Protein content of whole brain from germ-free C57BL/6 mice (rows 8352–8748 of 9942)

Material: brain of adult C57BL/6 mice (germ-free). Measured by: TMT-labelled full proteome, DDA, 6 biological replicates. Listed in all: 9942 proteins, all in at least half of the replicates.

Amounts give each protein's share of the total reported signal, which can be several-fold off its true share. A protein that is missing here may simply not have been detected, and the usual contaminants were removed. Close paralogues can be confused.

Rsrc1 [Q9DBU6]: 2.5 ppm; Plce1 [Q8K4S1]: 2.5 ppm; Kdm3a [Q6PCM1]: 2.5 ppm; Gstm4 [Q8R5I6]: 2.5 ppm; Uxs1 [Q91XL3]: 2.5 ppm; Fam118a [Q91YN1]: 2.5 ppm; Tmem176b [Q9R1Q6]: 2.5 ppm; Col4a6 [B1AVK5]: 2.5 ppm; Rhbdd2 [Q8VEK2]: 2.5 ppm; Kcnj13 [P86046]: 2.5 ppm; Htr2a [P35363]: 2.5 ppm; Gtf2h4 [O70422]: 2.5 ppm; Kansl1 [Q80TG1]: 2.5 ppm; Nek6 [Q9ES70]: 2.5 ppm; Cwf19l2 [Q8BG79]: 2.5 ppm; Rnpc3 [Q3UZ01]: 2.5 ppm.
Rhobtb2 [Q91V93]: 2.5 ppm; Tmem179 [Q8BHH9]: 2.5 ppm; Foxo3 [Q9WVH4]: 2.5 ppm; Natd1 [Q9DBW3]: 2.5 ppm; Pold4 [Q9CWP8]: 2.5 ppm; Smad1 [P70340]: 2.5 ppm; Coch [Q62507]: 2.5 ppm; G6pc3 [Q6NSQ9]: 2.5 ppm; Tmem59 [Q9QY73]: 2.5 ppm; Rad17 [Q6NXW6]: 2.5 ppm; Postn [Q62009]: 2.5 ppm; Gemin7 [Q9CWY4]: 2.5 ppm; Yif1a [Q91XB7]: 2.5 ppm; Mpdu1 [Q9R0Q9]: 2.4 ppm; Ptrh1 [Q8BW00]: 2.4 ppm; Gpx3 [P46412]: 2.4 ppm.
Arl4c [P61208]: 2.4 ppm; Dgat1 [Q9Z2A7]: 2.4 ppm; Txnl4b [Q8BUH1]: 2.4 ppm; Phrf1 [A6H619]: 2.4 ppm; Bhlhe40 [O35185]: 2.4 ppm; Aldh1a7 [O35945]: 2.4 ppm; Taf2 [Q8C176]: 2.4 ppm; Atrip [Q8BMG1]: 2.4 ppm; Nhej1 [Q3KNJ2]: 2.4 ppm; Uncharacterized protein C15orf61 homolog (Q0VG49): 2.4 ppm; Tmem87b [Q8BKU8]: 2.4 ppm; B3gat1 [Q9CW73]: 2.4 ppm; Ankrd12 [G5E893]: 2.4 ppm; Dgcr6 [O35347]: 2.4 ppm; C8a [Q8K182]: 2.4 ppm; Mlh1 [Q9JK91]: 2.4 ppm.
Thrsp [Q62264]: 2.4 ppm; Cnep1r1 [Q3UJ81]: 2.4 ppm; Tmem126b [Q9D1R1]: 2.4 ppm; Ugcg [O88693]: 2.4 ppm; Btbd3 [P58545]: 2.4 ppm; Ttc17 [E9PVB5]: 2.4 ppm; UPF0489 protein C5orf22 homolog (Q8BGC1): 2.4 ppm; Tmtc1 [Q3UV71]: 2.4 ppm; Rora [P51448]: 2.4 ppm; Cetn4 [Q8K4K1]: 2.4 ppm; Mier1 [Q5UAK0]: 2.4 ppm; Plekhf1 [Q3TB82]: 2.4 ppm; Meis1 [Q60954]: 2.4 ppm; Atg4d [Q8BGV9]: 2.4 ppm; Rnd3 [P61588]: 2.4 ppm; Alk [P97793]: 2.4 ppm.
Slc9a5 [B2RXE2]: 2.4 ppm; Polg2 [Q9QZM2]: 2.4 ppm; Znf704 [Q9ERQ3]: 2.4 ppm; Pot1 [Q91WC1]: 2.4 ppm; Pah [P16331]: 2.4 ppm; Gabrg1 [Q9R0Y8]: 2.4 ppm; Rpp40 [Q8R1F9]: 2.4 ppm; Uri1 [Q3TLD5]: 2.4 ppm; Chrnb2 [Q9ERK7]: 2.4 ppm; Hmox1 [P14901]: 2.4 ppm; Gcsh [Q91WK5]: 2.4 ppm; Zmat3 [O54836]: 2.4 ppm; Arv1 [Q9D0U9]: 2.4 ppm; Banp [Q8VBU8]: 2.4 ppm; Mif4gd [Q3UBZ5]: 2.4 ppm; Elk1 [P41969]: 2.4 ppm.
Dennd2a [Q8C4S8]: 2.3 ppm; Slc7a1 [Q09143]: 2.3 ppm; Orc4 [O88708]: 2.3 ppm; Bombesin receptor-activated protein C6orf89 homolog (Q99KU6): 2.3 ppm; Pik3r3 [Q64143]: 2.3 ppm; Itprid2 [Q922B9]: 2.3 ppm; Col15a1 [O35206]: 2.3 ppm; Metap1d [Q9CPW9]: 2.3 ppm; Smim26 [Q3V460]: 2.3 ppm; Hmgcr [Q01237]: 2.3 ppm; Cdk4 [P30285]: 2.3 ppm; Fkrp [Q8CG64]: 2.3 ppm; Ess2 [O70279]: 2.3 ppm; Dguok [Q9QX60]: 2.3 ppm; Ighg2b [P01867]: 2.3 ppm; Sulf2 [Q8CFG0]: 2.3 ppm.
Pomc [P01193]: 2.3 ppm; Gprin2 [A0A2I3BRN2]: 2.3 ppm; Mrm2 [Q9CPY0]: 2.3 ppm; Plekhm3 [Q8BM47]: 2.3 ppm; Dusp26 [Q9D700]: 2.3 ppm; Pex10 [B1AUE5]: 2.3 ppm; Snrnp27 [Q8K194]: 2.3 ppm; Usp21 [Q9QZL6]: 2.3 ppm; Nemp1 [Q6ZQE4]: 2.3 ppm; Acvr1c [Q8K348]: 2.3 ppm; Cyp2j6 [O54750]: 2.3 ppm; Sp1 [O89090]: 2.3 ppm; Osgepl1 [Q6PEB4]: 2.3 ppm; Susd4 [Q8BH32]: 2.3 ppm; Kiaa0232 [Q80U59]: 2.3 ppm; Amd2 [D3Z6H8]: 2.3 ppm.
Kctd21 [Q3URF8]: 2.3 ppm; Rft1 [Q8C3B8]: 2.3 ppm; Stab1 [Q8R4Y4]: 2.3 ppm; Slc9b2 [Q5BKR2]: 2.3 ppm; Tmem151b [Q68FE7]: 2.3 ppm; Myo7a [P97479]: 2.3 ppm; Nmnat2 [Q8BNJ3]: 2.3 ppm; Erg28 [Q9ERY9]: 2.3 ppm; Lims2 [Q91XD2]: 2.3 ppm; Rnd1 [Q8BLR7]: 2.3 ppm; Gtf2h1 [Q9DBA9]: 2.3 ppm; Igtp [Q9DCE9]: 2.3 ppm; Npr1 [P18293]: 2.3 ppm; Fam13a [Q8BGI4]: 2.3 ppm; Dbil5 [O09035]: 2.3 ppm; Slc35d1 [A2AKQ0]: 2.3 ppm.
Gm11639 [A0A1D5RLM8]: 2.3 ppm; Kdm4b [Q91VY5]: 2.3 ppm; Naa38 [Q9D2U5]: 2.3 ppm; Sgk1 [Q9WVC6]: 2.3 ppm; Nap1l2 [P51860]: 2.2 ppm; Lratd1 [Q9D650]: 2.2 ppm; Fbxo27 [Q6DIA9]: 2.2 ppm; Cnksr3 [Q8BMA3]: 2.2 ppm; Sdad1 [Q80UZ2]: 2.2 ppm; Slc39a9 [Q8BFU1]: 2.2 ppm; Kmt5b [Q3U8K7]: 2.2 ppm; Prdm8 [Q8BZ97]: 2.2 ppm; Ift46 [Q9DB07]: 2.2 ppm; Nckap5l [Q6GQX2]: 2.2 ppm; Kdm8 [Q9CXT6]: 2.2 ppm; Sema3c [Q62181]: 2.2 ppm.
Gemin8 [Q8BHE1]: 2.2 ppm; Ttc39a [A2ACP1]: 2.2 ppm; Tmprss5 [Q9ER04]: 2.2 ppm; C1qbp [O35658]: 2.2 ppm; Foxg1 [Q60987]: 2.2 ppm; Chd1l [Q9CXF7]: 2.2 ppm; Casq1 [O09165]: 2.2 ppm; Higd1a [Q9JLR9]: 2.2 ppm; Heatr5a [Q5PRF0]: 2.2 ppm; Sirt1 [Q923E4]: 2.2 ppm; Ripk1 [Q60855]: 2.2 ppm; Bivm [Q8CBX9]: 2.2 ppm; Dusp14 [Q9JLY7]: 2.2 ppm; Klhdc8b [Q9D2D9]: 2.2 ppm; Uncharacterized protein C19orf44 homolog (Q922C1): 2.2 ppm; Cthrc1 [Q9D1D6]: 2.2 ppm.
Med9 [Q8VCS6]: 2.2 ppm; Poll [Q9QXE2]: 2.2 ppm; Med20 [Q9R0X0]: 2.2 ppm; Ston1 [Q8CDJ8]: 2.2 ppm; Tbc1d2b [Q3U0J8]: 2.2 ppm; Lama3 [Q61789]: 2.2 ppm; Lig4 [Q8BTF7]: 2.2 ppm; Rrad [O88667]: 2.2 ppm; Emilin1 [Q99K41]: 2.2 ppm; Chchd1 [Q9CQA6]: 2.2 ppm; Med10 [Q9CXU0]: 2.2 ppm; Cir1 [Q9DA19]: 2.2 ppm; Itga5 [P11688]: 2.2 ppm; Lrrc10b [G3XA50]: 2.2 ppm; Slc30a7 [Q9JKN1]: 2.2 ppm; Usf1 [Q61069]: 2.2 ppm.
Taf3 [Q5HZG4]: 2.2 ppm; Gpat3 [Q8C0N2]: 2.2 ppm; Patz1 [Q5NBY9]: 2.2 ppm; Txndc11 [Q8K2W3]: 2.2 ppm; Gemin6 [Q9CX53]: 2.2 ppm; Fndc10 [A2A9Q0]: 2.2 ppm; Ppm1m [Q8BU27]: 2.2 ppm; Rnf130 [Q8VEM1]: 2.2 ppm; Mast2 [Q60592]: 2.2 ppm; Fam222b [Q6P539]: 2.2 ppm; Dynlt1 [P51807]: 2.2 ppm; Edrf1 [Q6GQV7]: 2.1 ppm; Slc7a6 [Q8BGK6]: 2.1 ppm; Fam118b [Q8C569]: 2.1 ppm; Klf13 [Q9JJZ6]: 2.1 ppm; Polr3c [Q9D483]: 2.1 ppm.
Dnaaf5 [B9EJR8]: 2.1 ppm; Igfn1 [Q3KNY0]: 2.1 ppm; Moxd1 [Q9CXI3]: 2.1 ppm; Mitd1 [Q8VDV8]: 2.1 ppm; Glyat [Q91XE0]: 2.1 ppm; Leng8 [Q8CBY3]: 2.1 ppm; Tmem222 [Q8BVA2]: 2.1 ppm; Brwd1 [Q921C3]: 2.1 ppm; Gxylt1 [Q3UHH8]: 2.1 ppm; Tmem248 [Q3TBN1]: 2.1 ppm; Cpeb1 [P70166]: 2.1 ppm; Lrrc24 [Q8BHA1]: 2.1 ppm; Spcs1 [Q9D958]: 2.1 ppm; Tepsin [Q3U3N6]: 2.1 ppm; Pign [Q9R1S3]: 2.1 ppm; Mettl17 [Q3U2U7]: 2.1 ppm.
Tsga10 [Q6NY15]: 2.1 ppm; Fblim1 [Q71FD7]: 2.1 ppm; Trerf1 [Q8BXJ2]: 2.1 ppm; Mterf4 [Q8BVN4]: 2.1 ppm; Acvrl1 [Q61288]: 2.1 ppm; Phf12 [Q5SPL2]: 2.1 ppm; Tmem117 [Q8BH18]: 2.1 ppm; Smyd4 [Q8BTK5]: 2.1 ppm; Supt3 [Q8BVY4]: 2.1 ppm; Adap2 [Q8R2V5]: 2.1 ppm; Cc2d2a [Q8CFW7]: 2.1 ppm; Morn4 [Q6PGF2]: 2.1 ppm; Bloc1s2 [Q9CWG9]: 2.1 ppm; Cfap65 [Q3V0B4]: 2.1 ppm; Lsm11 [Q8BUV6]: 2.1 ppm; Atpsckmt [Q9D1Z3]: 2.1 ppm.
Klhdc10 [Q6PAR0]: 2.1 ppm; Pou3f1 [P21952]: 2.1 ppm; Phf20 [Q8BLG0]: 2.1 ppm; Ag2 [Q3UPL5]: 2.1 ppm; Ift20 [Q61025]: 2.1 ppm; Hemk2 [Q6SKR2]: 2.1 ppm; Ppdpf [Q9CR37]: 2.1 ppm; Epha10 [Q8BYG9]: 2.1 ppm; Spry3 [Q3UUD2]: 2.1 ppm; Sntg1 [Q925E1]: 2.1 ppm; Immp1l [Q9CQU8]: 2.1 ppm; Mustn1 [Q99JI1]: 2.1 ppm; Rnf115 [Q9D0C1]: 2.1 ppm; Tcirg1 [Q9JHF5]: 2.1 ppm; Tmed1 [Q3V009]: 2.1 ppm; Pcdhga11 [Q91XY8]: 2.1 ppm.
Atg101 [Q9D8Z6]: 2.1 ppm; Rgp1 [Q8BHT7]: 2.1 ppm; Pcdhgb2 [Q91XX7]: 2.1 ppm; Pard3b [Q9CSB4]: 2.1 ppm; Cartpt [P56388]: 2.1 ppm; Smn1 [P97801]: 2.1 ppm; Shisal1 [Q0VBP7]: 2.1 ppm; Ccdc71 [Q8VEG0]: 2.1 ppm; Scn9a [Q62205]: 2.1 ppm; Fzd1 [O70421]: 2.1 ppm; B4galnt4 [Q766D5]: 2.1 ppm; Pus7l [Q8CE46]: 2.1 ppm; Ubc [P0CG50]: 2.1 ppm; Vps37d [Q810I0]: 2 ppm; Rnf10 [Q3UIW5]: 2 ppm; Mthfsd [Q3URQ7]: 2 ppm.
Pop5 [Q9DB28]: 2 ppm; Gm50478 [A0A494BB10]: 2 ppm; Gpr17 [Q6NS65]: 2 ppm; Slc30a5 [Q8R4H9]: 2 ppm; Nell1 [Q2VWQ2]: 2 ppm; Mcrs1 [Q99L90]: 2 ppm; Abi3bp [A0A338P6S8]: 2 ppm; Fbxo25 [Q9D2Y6]: 2 ppm; Polr2l [P62876]: 2 ppm; Igha [A0A0A6YXW6]: 2 ppm; Uncharacterized protein C1orf122 homolog (B1ARW8): 2 ppm; Fkbp7 [O54998]: 2 ppm; Fcgr1 [P26151]: 2 ppm; Pde3a [Q9Z0X4]: 2 ppm; Gtpbp8 [Q9CY28]: 2 ppm; Ntn1 [O09118]: 2 ppm.
Slc25a40 [Q8BGP6]: 2 ppm; Sdhaf1 [Q3U276]: 2 ppm; Ehbp1l1 [Q99MS7]: 2 ppm; Tyk2 [Q9R117]: 2 ppm; Svs5 [P30933]: 2 ppm; Megf11 [Q80T91]: 2 ppm; Efcab14 [Q8BGQ6]: 2 ppm; Rsph1 [Q8VIG3]: 2 ppm; Bicral [Q8CHH5]: 2 ppm; Ighv6-3 [A0A075B5T2]: 2 ppm; Dgcr2 [P98154]: 2 ppm; Tmem175 [Q9CXY1]: 2 ppm; Frmd3 [Q8BHD4]: 2 ppm; Ccne1 [Q61457]: 2 ppm; Lmbr1 [Q9JIT0]: 2 ppm; Pank3 [Q8R2W9]: 2 ppm.
Rab29 [Q91YQ1]: 2 ppm; Slbp [P97440]: 2 ppm; Bbln [P58686]: 2 ppm; Znhit1 [Q8R331]: 2 ppm; Acsm5 [Q8BGA8]: 2 ppm; Med31 [Q9CXU1]: 2 ppm; Map3k11 [Q80XI6]: 2 ppm; Tmem200c [J3QK46]: 2 ppm; Zfyve21 [Q8VCM3]: 2 ppm; Kmt2c [Q8BRH4]: 2 ppm; Iigp1 [Q9QZ85]: 2 ppm; Pcdhgb5 [Q91XX5]: 2 ppm; Semp2l2b [D3Z741]: 2 ppm; Dalrd3 [Q6PJN8]: 2 ppm; Marchf6 [Q6ZQ89]: 2 ppm; Sh3rf3 [Q8C120]: 2 ppm.
Cep83 [Q9D5R3]: 2 ppm; Lbh [Q9CX60]: 2 ppm; Ggcx [Q9QYC7]: 2 ppm; Dnttip1 [Q99LB0]: 2 ppm; Gpr108 [Q91WD0]: 2 ppm; Timm23 [Q9WTQ8]: 2 ppm; Jag2 [Q9QYE5]: 2 ppm; Rpl7l1 [Q9D8M4]: 2 ppm; Zfp92 [Q62396]: 2 ppm; Mtnd1 [P03888]: 1.9 ppm; Sesn1 [P58006]: 1.9 ppm; Sdk1 [Q3UH53]: 1.9 ppm; Slc52a2 [Q9D8F3]: 1.9 ppm; Zbtb3 [Q91X45]: 1.9 ppm; Grik4 [Q8BMF5]: 1.9 ppm; Kdm1b [Q8CIG3]: 1.9 ppm.
Epm2a [Q9WUA5]: 1.9 ppm; Eva1a [Q91WM6]: 1.9 ppm; Kansl2 [Q8BQR4]: 1.9 ppm; Gsdmd [Q9D8T2]: 1.9 ppm; Ncoa6 [Q9JL19]: 1.9 ppm; Abi3 [Q8BYZ1]: 1.9 ppm; Heg1 [E9Q7X6]: 1.9 ppm; Slc19a1 [P41438]: 1.9 ppm; Nog [P97466]: 1.9 ppm; Sec22a [Q8BH47]: 1.9 ppm; Amotl2 [Q8K371]: 1.9 ppm; Alkbh1 [P0CB42]: 1.9 ppm; Nrg1 [Q6DR98]: 1.9 ppm; Alkbh8 [Q80Y20]: 1.9 ppm; Arsk [Q9D2L1]: 1.9 ppm; Snip1 [Q8BIZ6]: 1.9 ppm.
Dusp12 [Q9D0T2]: 1.9 ppm; Med18 [Q9CZ82]: 1.9 ppm; Dusp10 [Q9ESS0]: 1.9 ppm; Med29 [Q9DB91]: 1.9 ppm; Haus5 [Q9D786]: 1.9 ppm; Tmem88 [Q9D0N8]: 1.9 ppm; Spns1 [Q8R0G7]: 1.9 ppm; Dnajc25 [A2ALW5]: 1.9 ppm; Rnf6 [Q9DBU5]: 1.9 ppm; Fgf14 [P70379]: 1.9 ppm; Srl [Q7TQ48]: 1.9 ppm; Ccnk [O88874]: 1.9 ppm; Tada1 [Q99LM9]: 1.9 ppm; Lrrn2 [Q6PHP6]: 1.9 ppm; Inafm2 [A0A1L1STD6]: 1.9 ppm; Zfc3h1 [B2RT41]: 1.9 ppm.
Tmem165 [P52875]: 1.9 ppm; Slc39a3 [Q99K24]: 1.9 ppm; Kifc1 [Q9QWT9]: 1.9 ppm; Dgka [O88673]: 1.9 ppm; Stard4 [Q99JV5]: 1.9 ppm; Cdh22 [Q9WTP5]: 1.9 ppm; Cmtm6 [Q9CZ69]: 1.9 ppm; Igfbp4 [P47879]: 1.9 ppm; Zcchc14 [Q8VIG0]: 1.9 ppm; Zmiz2 [Q8CIE2]: 1.9 ppm; Znf8 [Q8BGV5]: 1.9 ppm; Ccdc86 [Q9JJ89]: 1.9 ppm; Hpgds [Q9JHF7]: 1.9 ppm; Kat2b [Q9JHD1]: 1.9 ppm; Dbndd1 [Q9CZ00]: 1.9 ppm; Kmt2e [Q3UG20]: 1.9 ppm.
Pigu [Q8K358]: 1.9 ppm; Adra1a [P97718]: 1.9 ppm; Celf6 [Q7TN33]: 1.9 ppm; Gpsm2 [Q8VDU0]: 1.8 ppm; Psmg4 [P0C7N9]: 1.8 ppm; Ilrun [Q3TT38]: 1.8 ppm; Aasdhppt [Q9CQF6]: 1.8 ppm; Klhdc8a [Q91XA8]: 1.8 ppm; Syne3 [Q4FZC9]: 1.8 ppm; Cyth4 [Q80YW0]: 1.8 ppm; Zbtb33 [Q8BN78]: 1.8 ppm; Trmt12 [Q8BG71]: 1.8 ppm; Lgals3 [P16110]: 1.8 ppm; Ift43 [Q9DA69]: 1.8 ppm; Alyref2 [Q9JJW6]: 1.8 ppm; Kctd5 [Q8VC57]: 1.8 ppm.
Col25a1 [Q99MQ5]: 1.8 ppm; Lypd1 [Q8BLC3]: 1.8 ppm; Plppr5 [Q8BJ52]: 1.8 ppm; Ppp1r3e [Q8BRJ4]: 1.8 ppm; Ube2j2 [Q6P073]: 1.8 ppm; Nfkbib [Q60778]: 1.8 ppm; Arrdc1 [Q99KN1]: 1.8 ppm; Cx3cr1 [Q9Z0D9]: 1.8 ppm; Ccnc [Q62447]: 1.8 ppm; Dok1 [P97465]: 1.8 ppm; Ccnh [Q61458]: 1.8 ppm; Narf [Q9CYQ7]: 1.8 ppm; Nadsyn1 [Q711T7]: 1.8 ppm.